Title: Cytochrome c oxidase assembly protein COX19 (COX19), Saccharomyces cerevisiae

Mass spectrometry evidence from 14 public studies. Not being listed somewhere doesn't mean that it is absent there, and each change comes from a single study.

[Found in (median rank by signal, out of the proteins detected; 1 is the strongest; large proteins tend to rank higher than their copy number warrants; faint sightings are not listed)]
  colonies  rank 850 of 2500 (1 study)
  cultured cells  rank 1900 of 3900 (8 studies, middle half 1500 to 2500)
  meiotic cells  rank 1800 of 2600 (1 study)

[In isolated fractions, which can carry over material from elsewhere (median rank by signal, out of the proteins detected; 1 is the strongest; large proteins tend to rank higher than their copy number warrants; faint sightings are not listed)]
  cultured cells, mitochondria  rank 370 of 1800 (2 studies, 230 to 500)

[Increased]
  whole cells of Saccharomyces cerevisiae strain BY4741; oleate vs glucose as carbon source: 2× (n=4)

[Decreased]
  Saccharomyces cerevisiae cells; 2 h recovery vs YPE growth, wild type: 1.6× (n=3)
  Saccharomyces cerevisiae W303-derived yeast cells; pho81 deletion vs wild type, both under phosphate starvation: 1.6× (n=3)
  Saccharomyces cerevisiae W303-derived yeast cells; atg13 pho81 double deletion vs wild type, both under phosphate starvation: 1.6× (n=3)
  Saccharomyces cerevisiae W303-derived yeast cells; atg13 deletion vs wild type, both under nitrogen starvation: 2.2× (n=3)
  Saccharomyces cerevisiae W303-derived yeast cells; atg13 pho81 double deletion vs wild type, both under nitrogen starvation: 1.8× (n=3)
  mitochondria isolated from Saccharomyces cerevisiae YPH499 cells; 37 °C vs 23 °C in wild type: 1.6× (n=4)

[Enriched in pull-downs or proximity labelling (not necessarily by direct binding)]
  streptavidin pull-downs of biotinylated proteins from isolated mitochondria of Saccharomyces cerevisiae; intermembrane space APEX vs no APEX, wild type: quantified only in WT IMS-APEX (n=4)